Protein changes in seedless oil palm (Elaeis guineensis) mesocarp between 95 and 125 days after pollination (rows 1–264 of 2646)

Developing fruit mesocarp of a seedless oil palm was compared between 125 and 95 days after pollination, the period when the flesh begins to make and store oil. Fatty acids are built in plastids from acetyl-CoA supplied by pyruvate dehydrogenase. Acetyl-CoA carboxylase converts acetyl-CoA to malonyl-CoA, from which the fatty acid synthase complex extends the chain on acyl carrier protein. The chain is then desaturated to oleate and released by thioesterases.

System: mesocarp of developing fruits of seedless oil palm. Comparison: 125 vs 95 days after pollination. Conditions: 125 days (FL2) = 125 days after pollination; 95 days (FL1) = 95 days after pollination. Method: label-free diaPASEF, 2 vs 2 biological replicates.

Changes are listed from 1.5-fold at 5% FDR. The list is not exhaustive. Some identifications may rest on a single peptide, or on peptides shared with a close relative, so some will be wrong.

Of 7548 proteins compared, 1447 were higher and 1199 lower in “125 days (FL2)” than in “95 days (FL1)”.

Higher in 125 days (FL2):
id,description,fold_change,q
ncbi_105052510,XP_010931643.1 stress-related protein,17-fold,0.0005
ncbi_105032101,"XP_010904753.1 acyl carrier protein 2, chloroplastic",16-fold,0.0009
ncbi_105056682,XP_010937277.1 sucrose synthase 2,15-fold,0.0002
ncbi_105049670,"XP_010927705.1 stearoyl-[acyl-carrier-protein] 9-desaturase, chloroplastic-like",15-fold,0.0007
ncbi_105033486,XP_010906619.1 uncharacterized protein LOC105033486 isoform X1,13-fold,0.0003
ncbi_105060892,XP_010943052.1 alpha-amylase isozyme 3D isoform X1,13-fold,0.0003
ncbi_105048931,"XP_010926734.1 LOW QUALITY PROTEIN: stearoyl-[acyl-carrier-protein] 9-desaturase, chloroplastic",12-fold,0.0002
ncbi_105033740,XP_010906946.1 probable serine/threonine-protein kinase WNK3 isoform X1,11-fold,0.001
ncbi_105056570,"XP_010937106.1 3-oxoacyl-[acyl-carrier-protein] synthase III, chloroplastic",11-fold,0.0004
ncbi_105044319,XP_010920473.1 actin-depolymerizing factor,11-fold,0.001
ncbi_105055426,XP_010935533.1 glutamine synthetase nodule isozyme,11-fold,0.001
ncbi_105045849,XP_010922574.1 asparagine synthetase [glutamine-hydrolyzing],10-fold,0.001
ncbi_105045283,XP_010921816.1 stress-related protein,10-fold,0.0004
ncbi_105037459,XP_010911423.1 methyltransferase-like protein 7A,9-fold,0.002
ncbi_105059550,XP_010941183.1 pyruvate dehydrogenase E1 component subunit beta,8.2-fold,0.0007
ncbi_105040382,XP_010915174.1 17.1 kDa class II heat shock protein,8.1-fold,0.001
ncbi_105059267,XP_010940804.1 60S ribosomal protein L13-1,8-fold,0.01
ncbi_105049530,XP_029121758.1 UPF0481 protein At3g47200 isoform X1,7.9-fold,0.0004
ncbi_105050891,"NP_001290488.1 biotin carboxylase 2, chloroplastic",7.6-fold,0.0003
ncbi_105034274,XP_010907658.1 sorbitol dehydrogenase,7.2-fold,0.0002
ncbi_105047533,XP_029121103.1 plastidial pyruvate kinase 2 isoform X1,7.1-fold,0.0003
ncbi_105048939,"XP_010926746.1 oleoyl-acyl carrier protein thioesterase, chloroplastic",7-fold,0.0003
ncbi_105043406,"XP_010919240.1 DNA-directed RNA polymerases II, IV and V subunit 6A",7-fold,0.0007
ncbi_105051431,"XP_010930184.1 biotin synthase, mitochondrial",6.9-fold,0.001
ncbi_105059287,"XP_010940832.1 LOW QUALITY PROTEIN: pyruvate dehydrogenase E1 component subunit alpha-3, chloroplastic",6.8-fold,0.0002
ncbi_105034980,XP_010908653.2 crocetin glucosyltransferase 2,6.6-fold,0.002
ncbi_105053420,XP_010932855.1 chitinase 2,6.6-fold,0.0003
ncbi_105051662,"XP_029122860.1 succinate dehydrogenase subunit 3-2, mitochondrial",6.5-fold,0.03
ncbi_105053635,XP_010933188.1 thaumatin-like protein 1b,6.5-fold,0.003
ncbi_105049274,"XP_010927174.1 biotin carboxylase 1, chloroplastic isoform X1",6.4-fold,0.0002
ncbi_105050897,XP_010929418.1 molybdopterin synthase catalytic subunit,6.3-fold,0.003
ncbi_105040936,"XP_010915999.1 elongation factor G, mitochondrial",6.3-fold,0.001
ncbi_105051762,"XP_010930664.1 glucose-6-phosphate/phosphate translocator 2, chloroplastic",6.2-fold,0.002
ncbi_105041702,XP_010916998.1 aldose 1-epimerase,6.1-fold,0.007
ncbi_105046475,"XP_010923370.1 threonine dehydratase 1 biosynthetic, chloroplastic-like",6-fold,0.001
ncbi_105057185,XP_010937981.1 WEB family protein At2g38370,6-fold,0.002
ncbi_105059506,XP_010941128.1 uncharacterized protein LOC105059506,5.8-fold,0.0003
ncbi_105039925,"XP_010914552.1 dihydrolipoyl dehydrogenase 2, chloroplastic",5.7-fold,0.0002
ncbi_105046284,"XP_019706257.1 LOW QUALITY PROTEIN: alpha-glucan phosphorylase, H isozyme",5.6-fold,0.0007
ncbi_105035588,"XP_010909491.1 dihydrolipoyllysine-residue acetyltransferase component 4 of pyruvate dehydrogenase complex, chloroplastic",5.6-fold,0.0002
ncbi_105042401,XP_010917895.1 tetratricopeptide repeat protein 4 homolog,5.5-fold,0.0009
ncbi_105036636,XP_010910689.1 L-type lectin-domain containing receptor kinase S.4,5.5-fold,0.006
ncbi_105040658,XP_010915596.1 GDSL esterase/lipase At5g45920,5.5-fold,0.007
ncbi_105040966,XP_010916034.1 trans-resveratrol di-O-methyltransferase,5.5-fold,0.0004
ncbi_105043289,XP_010919083.1 SUMO-conjugating enzyme SCE1,5.4-fold,0.003
ncbi_105042655,XP_010918244.1 catalase isozyme 1,5.3-fold,0.001
ncbi_105044951,XP_010921359.1 polygalacturonase At1g48100,5.2-fold,0.002
ncbi_105052503,XP_010931635.1 uncharacterized protein LOC105052503 isoform X1,5.2-fold,0.0008
ncbi_105057736,XP_010938732.1 UPF0481 protein At3g47200-like,5.2-fold,0.001
ncbi_105061033,XP_010943257.1 1-aminocyclopropane-1-carboxylate oxidase,5.1-fold,0.001
ncbi_105052943,XP_010932230.1 plasma membrane ATPase 4,5.1-fold,0.008
ncbi_105035914,XP_010909929.1 tubulin beta-1 chain,5.1-fold,0.003
ncbi_105038271,XP_029118363.1 vacuolar protein sorting-associated protein 55 homolog isoform X1,5-fold,0.001
ncbi_105051367,XP_010930062.1 3-oxoacyl-[acyl-carrier-protein] reductase 4,5-fold,0.0004
ncbi_105038991,XP_010913244.1 COP9 signalosome complex subunit 6a,5-fold,0.001
ncbi_105061553,XP_010943943.1 4-coumarate--CoA ligase-like 4,5-fold,0.009
ncbi_105055798,XP_010936092.1 uncharacterized protein LOC105055798 isoform X1,4.9-fold,0.002
ncbi_105040109,XP_010914791.1 guanosine deaminase isoform X1,4.8-fold,0.002
ncbi_105036311,XP_010910380.1 stress-related protein,4.8-fold,0.0004
ncbi_105060549,"XP_010942615.1 probable bifunctional riboflavin biosynthesis protein RIBA 1, chloroplastic isoform X1",4.8-fold,0.001
ncbi_105056888,XP_010937548.1 probable mannose-1-phosphate guanylyltransferase 1,4.8-fold,0.003
ncbi_105053755,XP_010933328.1 actin-depolymerizing factor 5,4.7-fold,0.002
ncbi_105046576,"XP_010923501.1 pyruvate kinase isozyme A, chloroplastic",4.7-fold,0.008
ncbi_105050555,"XP_010928934.1 acetyl-coenzyme A carboxylase carboxyl transferase subunit alpha, chloroplastic",4.7-fold,0.001
ncbi_105056364,XP_010936833.1 uncharacterized protein LOC105056364 isoform X1,4.7-fold,0.001
ncbi_105054566,XP_010934404.1 putative UDP-rhamnose:rhamnosyltransferase 1,4.6-fold,0.001

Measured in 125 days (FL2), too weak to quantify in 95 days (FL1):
gene_or_accession,name,replicates_detected
ncbi_105046640,XP_019706948.1 sister chromatid cohesion protein SCC2 isoform X1,2/2
ncbi_105041272,XP_010916467.1 uncharacterized protein LOC105041272,2/2
ncbi_105045457,XP_010922039.1 tubulin beta-5 chain,2/2
ncbi_105056566,XP_010937104.1 thyroid adenoma-associated protein homolog,2/2
ncbi_105033051,XP_010906001.1 protein SRG1 isoform X1,2/2
ncbi_105059288,"XP_010940833.1 granule-bound starch synthase 1, chloroplastic/amyloplastic",2/2
ncbi_105043247,XP_010919020.1 uncharacterized protein LOC105043247,2/2
ncbi_105048006,XP_010925488.1 protein NDL1 isoform X1,2/2
ncbi_105052330,XP_010931404.1 uncharacterized protein LOC105052330,2/2
ncbi_105059701,XP_010941422.1 catalase isozyme B,2/2
ncbi_105060087,"XP_010941980.1 pyruvate kinase isozyme A, chloroplastic isoform X1",2/2
ncbi_105032448,"XP_010905205.1 stearoyl-[acyl-carrier-protein] 9-desaturase, chloroplastic-like",2/2
ncbi_105048286,XP_010925851.1 chloroplast processing peptidase isoform X1,2/2
ncbi_105057111,XP_010937883.1 em protein H2,2/2
ncbi_105040700,XP_010915654.1 long chain acyl-CoA synthetase 4 isoform X1,2/2
ncbi_105052515,XP_010931648.1 kinesin-like protein KIN-13A,2/2
ncbi_105061446,XP_010943795.2 IAA-amino acid hydrolase ILR1-like 7,2/2
ncbi_105058592,XP_010939862.1 sucrose synthase 1,2/2
ncbi_105051131,XP_019708359.1 zinc finger protein CONSTANS-LIKE 14,2/2
ncbi_105042291,XP_010917733.1 uncharacterized protein LOC105042291,2/2
ncbi_105033851,"XP_010907105.1 lipoyl synthase 1, chloroplastic",2/2
ncbi_105049339,XP_010927263.2 7-deoxyloganetin glucosyltransferase,2/2
ncbi_105037799,XP_010911724.1 putative germin-like protein 2-1,2/2
ncbi_105056725,XP_010937337.1 LOW QUALITY PROTEIN: exportin-T-like,2/2
ncbi_105054001,"XP_010933669.1 acyl-acyl carrier protein thioesterase ATL3, chloroplastic isoform X1",2/2
ncbi_105040891,XP_010915937.1 uncharacterized protein LOC105040891 isoform X1,2/2
ncbi_105042172,XP_029119503.1 exocyst complex component SEC15A,2/2
ncbi_105046270,"XP_029120729.1 phosphomethylpyrimidine synthase, chloroplastic isoform X3",2/2
ncbi_105049190,XP_010927058.1 probable xyloglucan endotransglucosylase/hydrolase protein 23,2/2
ncbi_105036951,"XP_010910968.1 3-deoxy-manno-octulosonate cytidylyltransferase, mitochondrial",2/2
ncbi_105044646,XP_010920913.1 mitochondrial import inner membrane translocase subunit TIM14-2,2/2
ncbi_105042730,XP_010918334.1 uncharacterized protein LOC105042730,2/2
ncbi_105035154,XP_010908904.2 LOW QUALITY PROTEIN: BAG-associated GRAM protein 1-like,2/2
ncbi_105056490,XP_010937013.1 probable galactinol--sucrose galactosyltransferase 2,2/2
ncbi_105056277,XP_010936719.1 scopoletin glucosyltransferase,2/2
ncbi_105037975,XP_010911920.2 LOW QUALITY PROTEIN: WD repeat-containing protein 36,2/2
ncbi_105039859,XP_010914473.1 exocyst complex component SEC15B-like,2/2
ncbi_105040060,"XP_029118018.1 albumin-2-like, partial",2/2
ncbi_105056650,"XP_010937221.1 15-cis-phytoene desaturase, chloroplastic/chromoplastic isoform X1",2/2
ncbi_105050629,"XP_010929025.1 probable sodium/metabolite cotransporter BASS1, chloroplastic",2/2
ncbi_105060289,XP_010942239.1 WD repeat and HMG-box DNA-binding protein 1,2/2
ncbi_105033416,XP_010906511.1 uncharacterized protein LOC105033416,2/2
ncbi_105040104,XP_010914784.1 protein transport protein SEC23,2/2
ncbi_105060617,"XP_019701365.1 isoamylase 3, chloroplastic",2/2
ncbi_105041944,XP_010917320.2 protein NEN1,2/2
ncbi_105040023,XP_010914698.2 short-chain dehydrogenase reductase 3b-like,2/2
ncbi_105056549,XP_010937074.1 F-box/kelch-repeat protein SKIP11,2/2
ncbi_105054925,"XP_010934876.1 pentatricopeptide repeat-containing protein At1g32415, mitochondrial",2/2
ncbi_105047036,"XP_010924122.1 phosphoenolpyruvate/phosphate translocator 1, chloroplastic",2/2
ncbi_105045399,XP_010921967.1 protein MAEA homolog,2/2
ncbi_105057495,XP_010938425.1 desiccation-related protein PCC13-62 isoform X2,2/2
ncbi_105034551,XP_010908064.1 protein transport protein SEC23,2/2
ncbi_105036307,XP_029118010.1 cytochrome P450 71A1,2/2
ncbi_105056873,XP_029123874.1 uncharacterized protein LOC105056873 isoform X1,2/2
ncbi_105055606,XP_010935784.1 ubiquitin-conjugating enzyme E2 5 isoform X1,2/2
ncbi_105052307,XP_010931379.1 glycerol-3-phosphate dehydrogenase,2/2
ncbi_105040836,XP_010915847.1 protein PEROXIN-4 isoform X1,2/2
ncbi_105047865,,2/2
ncbi_105032022,"XP_010904644.1 DNA repair protein recA homolog 1, chloroplastic",2/2
ncbi_105036078,XP_010910121.1 cytochrome P450 71A1,2/2
ncbi_105041436,XP_010916712.1 alcohol dehydrogenase-like 7 isoform X1,2/2
ncbi_105043263,"XP_010919044.1 mitochondrial intermediate peptidase, mitochondrial",2/2
ncbi_105041974,XP_029119438.1 alpha-aminoadipic semialdehyde synthase,2/2
ncbi_105049551,XP_010927530.1 uncharacterized protein LOC105049551,2/2
ncbi_105052167,XP_029122604.1 protein NEDD1 isoform X1,2/2
ncbi_105040113,XP_010914798.1 deSI-like protein At4g17486,2/2

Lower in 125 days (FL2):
gene_or_accession,protein,fold_change,q
ncbi_105054692,XP_010934565.1 probable linoleate 9S-lipoxygenase 5,20-fold,0.0002
ncbi_105055645,XP_010935853.1 probable aquaporin PIP1-2,18-fold,0.001
ncbi_105044336,XP_010920490.1 mannose-specific lectin,13-fold,0.0006
ncbi_105045973,XP_010922734.1 non-specific lipid-transfer protein 1,12-fold,0.0004
ncbi_105033514,XP_010906670.1 aspartyl protease family protein At5g10770,11-fold,0.002
ncbi_105040959,XP_010916030.1 fasciclin-like arabinogalactan protein 12,11-fold,0.0004
ncbi_105057829,XP_010938838.1 glutathione transferase GST 23,11-fold,0.0007
ncbi_105055043,XP_010935043.1 uncharacterized protein LOC105055043,10-fold,0.0002
ncbi_105044074,XP_010920172.1 trans-resveratrol di-O-methyltransferase,8.9-fold,0.0002
ncbi_105053875,XP_010933499.1 plant intracellular Ras-group-related LRR protein 5 isoform X1,8.8-fold,0.0007
ncbi_105034691,XP_010908239.1 eukaryotic translation initiation factor 5A-2,7-fold,0.001
ncbi_105059903,XP_010941709.1 uncharacterized protein LOC105059903,6.8-fold,0.004
ncbi_105045976,XP_010922738.1 non-specific lipid-transfer protein 1,6.8-fold,0.0003
ncbi_105053348,XP_010932751.1 probable WRKY transcription factor 43,6.7-fold,0.0009
ncbi_105038639,XP_010912809.1 ribonuclease 1,6.5-fold,0.0009
ncbi_105043681,XP_010919638.1 PLAT domain-containing protein 3,6.4-fold,0.002
ncbi_105046383,XP_019706462.1 uncharacterized protein DDB_G0271670 isoform X1,6.4-fold,0.001
ncbi_105044967,XP_010921390.1 LOW QUALITY PROTEIN: ABC transporter I family member 20,6.3-fold,0.001
ncbi_105050644,XP_010929042.1 serine/threonine-protein kinase D6PKL2,6.3-fold,0.0008
ncbi_105060170,XP_010942080.1 early nodulin-like protein 3,6.2-fold,0.0008
ncbi_105058407,XP_010939633.1 uncharacterized protein LOC105058407,6.1-fold,0.001
ncbi_105053650,"XP_029123019.1 photosystem I reaction center subunit IV A, chloroplastic-like",6-fold,0.0003
ncbi_105048275,XP_029121345.1 LOW QUALITY PROTEIN: BURP domain-containing protein 3,5.8-fold,0.0005
ncbi_105045120,"XP_010921581.1 50S ribosomal protein L35, chloroplastic isoform X1",5.7-fold,0.004
ncbi_105049671,XP_010927706.2 CBS domain-containing protein CBSX6,5.7-fold,0.01
ncbi_105044023,XP_010920097.1 probable aquaporin PIP2-6,5.7-fold,0.004
ncbi_105049754,XP_010927799.1 40S ribosomal protein S25,5.6-fold,0.002
ncbi_105034923,XP_010908559.2 uncharacterized acetyltransferase At3g50280,5.6-fold,0.002
ncbi_105059657,XP_010941339.1 peroxidase 64,5.6-fold,0.004
ncbi_105037873,XP_010911792.1 probable pectinesterase/pectinesterase inhibitor 51,5.6-fold,0.003
ncbi_105040787,XP_010915778.1 late embryogenesis abundant protein Lea14-A,5.5-fold,0.002
ncbi_105046837,XP_029121194.1 L-ascorbate oxidase homolog,5.5-fold,0.001
ncbi_105036551,XP_010910610.1 ABC transporter G family member 36,5.5-fold,0.002
ncbi_105036081,XP_010910123.1 uncharacterized protein LOC105036081,5.4-fold,0.001
ncbi_105040424,XP_010915238.1 PRA1 family protein F3,5.4-fold,0.01
ncbi_105049941,XP_010928050.1 protein transport protein SFT2,5.4-fold,0.002
ncbi_105051990,,5.3-fold,0.0003
ncbi_105059258,XP_010940791.1 bark storage protein A isoform X1,5.3-fold,0.002
ncbi_105037483,XP_010938369.1 uncharacterized protein LOC105057454,5.1-fold,0.02
ncbi_105039929,XP_029118798.1 serine/threonine-protein phosphatase 4 regulatory subunit 3 isoform X1,5-fold,0.0006
ncbi_105059363,XP_010940938.1 histone H1,4.9-fold,0.002
ncbi_105040212,XP_010914941.1 probable histone H2A variant 3,4.9-fold,0.002
ncbi_105036701,XP_010910747.1 pathogenesis-related protein 1,4.9-fold,0.02
ncbi_105032696,XP_010905511.1 heavy metal-associated isoprenylated plant protein 7,4.8-fold,0.004
ncbi_105038164,XP_010912178.1 lamin-like protein,4.8-fold,0.004
ncbi_105046244,"XP_010923076.1 30S ribosomal protein S31, chloroplastic",4.7-fold,0.0007
ncbi_105040509,XP_010915365.1 acid phosphatase 1,4.7-fold,0.0002
ncbi_105054867,XP_010934797.1 uncharacterized protein LOC105054867,4.5-fold,0.005
ncbi_105039503,XP_010913975.1 protein-tyrosine-phosphatase IBR5,4.5-fold,0.001
ncbi_105048851,XP_019707289.1 transcription factor IBH1,4.4-fold,0.001
ncbi_105050189,XP_010928414.1 zinc finger CCCH domain-containing protein 3,4.4-fold,0.001
ncbi_105039529,XP_010914018.1 protein trichome birefringence-like 26,4.4-fold,0.01
ncbi_105052977,XP_010932271.1 uncharacterized protein LOC105052977,4.3-fold,0.001
ncbi_105050734,XP_010929165.1 early nodulin-like protein 3,4.3-fold,0.002
ncbi_105056959,XP_010937656.1 probable mediator of RNA polymerase II transcription subunit 37c,4.3-fold,0.002
ncbi_105038412,XP_010912522.1 transmembrane 9 superfamily member 1,4.3-fold,0.004
ncbi_105057424,XP_010938335.1 LOW QUALITY PROTEIN: leucine-rich repeat extensin-like protein 6,4.2-fold,0.04
ncbi_105037190,XP_010911184.1 PAN domain-containing protein At5g03700,4.2-fold,0.003
ncbi_105043132,XP_010918852.1 xyloglucan galactosyltransferase KATAMARI1 homolog,4.2-fold,0.002
ncbi_105054092,XP_010933801.1 mavicyanin,4.2-fold,0.001
ncbi_105034305,XP_010907706.1 magnesium-dependent phosphatase 1 isoform X1,4.2-fold,0.001
ncbi_105044317,XP_010920468.1 cryptochrome-1 isoform X1,4.1-fold,0.003
ncbi_105058405,XP_010939631.1 annexin D1,4.1-fold,0.0003
ncbi_105044895,XP_010921279.1 uncharacterized protein At5g39570,4.1-fold,0.005
ncbi_105045783,XP_010922520.1 cucumber peeling cupredoxin,4.1-fold,0.01
ncbi_105059470,XP_010941070.1 uncharacterized protein LOC105059470,4.1-fold,0.003

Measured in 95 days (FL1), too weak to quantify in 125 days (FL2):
id,protein_name,replicates_detected
ncbi_105040670,XP_010915619.1 protein trichome birefringence-like 40,2/2
ncbi_105036907,XP_010910930.1 mannose-specific lectin-like,2/2
ncbi_105048987,XP_019707144.1 non-specific lipid transfer protein GPI-anchored 1 isoform X1,2/2
ncbi_105032115,XP_010904770.1 CASP-like protein 1E1,2/2
ncbi_105047029,XP_010924109.1 farnesyl pyrophosphate synthase 1 isoform X1,2/2
ncbi_105059890,XP_010941687.2 polygalacturonase QRT3-like,2/2
ncbi_105038427,XP_019703818.1 aspartic proteinase Asp1,2/2
ncbi_105036364,XP_010910437.1 chalcone synthase 3,2/2
ncbi_105040131,XP_010914823.1 microtubule-associated protein 70-1,2/2
ncbi_105060883,XP_010943044.1 Bowman-Birk type trypsin inhibitor,2/2
ncbi_105060906,XP_010943076.1 Bowman-Birk type trypsin inhibitor isoform X1,2/2
ncbi_105040965,XP_010916033.1 trans-resveratrol di-O-methyltransferase,2/2
ncbi_105055363,XP_029123480.1 auxin response factor 12 isoform X1,2/2
ncbi_105038719,XP_010912919.1 ribonuclease 3,2/2
ncbi_105040204,XP_010914930.1 uncharacterized protein LOC105040204,2/2
ncbi_105042673,XP_010918273.1 L-type lectin-domain containing receptor kinase IV.2,2/2
ncbi_105041554,XP_029119591.1 pentatricopeptide repeat-containing protein At4g01570,2/2
ncbi_105034563,XP_010908080.1 MADS-box transcription factor 21,2/2
ncbi_105051171,XP_019708220.2 norbelladine 4'-O-methyltransferase,2/2
ncbi_105035517,XP_010909401.1 cycloartenol-C-24-methyltransferase,2/2
ncbi_105037419,"XP_010911388.2 receptor-like protein CLAVATA2, partial",2/2
ncbi_105059278,XP_010940823.1 protein CDI,2/2
ncbi_105036497,XP_010910563.1 alpha-humulene synthase isoform X1,2/2
ncbi_105039157,XP_010913491.1 LOW QUALITY PROTEIN: GPI ethanolamine phosphate transferase 1,2/2
ncbi_105050154,XP_010928365.1 uncharacterized protein At4g06744,2/2
ncbi_105055743,XP_010936008.1 rho GDP-dissociation inhibitor 1,2/2
ncbi_105042785,XP_010918406.1 transcription factor TCP7,2/2
ncbi_105033138,"XP_010906115.1 photosystem II 5 kDa protein, chloroplastic",2/2
ncbi_105034684,XP_010908226.1 auxin response factor 12,2/2
ncbi_105034372,XP_010907808.1 subtilisin inhibitor CLSI-I,2/2
ncbi_105055219,XP_010935284.1 dirigent protein 7,2/2
ncbi_105052025,XP_010931011.2 G-type lectin S-receptor-like serine/threonine-protein kinase LECRK2,2/2
ncbi_105036154,"XP_010910205.1 50S ribosomal protein 5 alpha, chloroplastic",2/2
ncbi_105043689,XP_010919650.1 expansin-B18,2/2
ncbi_105054428,XP_010934234.1 protein YLS3 isoform X1,2/2
ncbi_105040585,XP_010915476.1 LOW QUALITY PROTEIN: berberine bridge enzyme-like 15,2/2
ncbi_105047332,XP_010924522.1 uncharacterized protein LOC105047332,2/2
ncbi_105055167,XP_010935215.2 cycloartenol-C-24-methyltransferase 1 isoform X1,2/2
ncbi_105050310,XP_010928576.1 MLP-like protein 423,2/2
ncbi_105037551,XP_010911501.2 dynamin-related protein 4C,2/2
ncbi_105041939,XP_019704990.1 7-deoxyloganetin glucosyltransferase,2/2
ncbi_105045359,XP_010921912.1 ribosomal RNA-processing protein 17,2/2
ncbi_105040650,XP_010915581.1 PLASMODESMATA CALLOSE-BINDING PROTEIN 5,2/2
ncbi_105041504,XP_010916767.1 uncharacterized protein LOC105041504,2/2
ncbi_105060526,XP_010942585.1 phosphatidylinositol/phosphatidylcholine transfer protein SFH9,2/2
ncbi_105046351,XP_010923217.1 protein YIPF1 homolog,2/2
ncbi_105051378,XP_010930090.1 protein DETOXIFICATION 40-like isoform X1,2/2
ncbi_105047635,XP_029121560.1 probable transmembrane ascorbate ferrireductase 2,2/2
ncbi_105059577,"XP_010941216.1 glycine cleavage system H protein 3, mitochondrial-like",2/2
ncbi_105060295,XP_010942248.1 amino acid transporter AVT6A,2/2
ncbi_105048618,XP_019707110.1 uncharacterized protein LOC105048618 isoform X1,2/2
ncbi_105045936,"XP_010922682.1 ADP,ATP carrier protein ER-ANT1",2/2
ncbi_105044856,XP_010921201.1 probable LRR receptor-like serine/threonine-protein kinase At1g06840 isoform X1,2/2
ncbi_105042151,XP_029119493.1 momilactone A synthase isoform X1,2/2
ncbi_105049609,"XP_010927629.1 glycine-rich RNA-binding protein 4, mitochondrial",2/2
ncbi_105045339,XP_010921883.1 chromatin-remodeling ATPase INO80,2/2
ncbi_105039926,XP_029118797.1 calreticulin,2/2
ncbi_105059189,"XP_010940725.1 50S ribosomal protein L28, chloroplastic",2/2
ncbi_105047268,"XP_010924427.1 3-deoxy-manno-octulosonate cytidylyltransferase, mitochondrial isoform X1",2/2
ncbi_105051406,XP_010930149.1 transcription factor bHLH129 isoform X1,2/2
ncbi_105049315,XP_010927232.1 uncharacterized protein LOC105049315 isoform X1,2/2
ncbi_105052702,XP_010931920.1 uncharacterized protein LOC105052702 isoform X2,2/2
ncbi_105045741,XP_010922425.1 uncharacterized protein LOC105045741,2/2
ncbi_105051404,XP_010930148.1 receptor protein kinase-like protein ZAR1,2/2
ncbi_105052784,XP_019708632.1 xyloglucan endotransglucosylase/hydrolase protein 9,2/2
ncbi_105045966,XP_010922728.1 UDP-xylose transporter 3,2/2

Many proteins that rise belong to plastid fatty acid synthesis or its precursor supply. They include acyl carrier protein 2, stearoyl-ACP 9-desaturases, 3-oxoacyl-ACP synthase III, the biotin carboxylase subunit of acetyl-CoA carboxylase, pyruvate dehydrogenase E1 subunits, plastidial pyruvate kinase and oleoyl-ACP thioesterase. Among those that fall are a 9S-lipoxygenase, aquaporins, lectins and lipid-transfer proteins, which are typical of the younger flesh.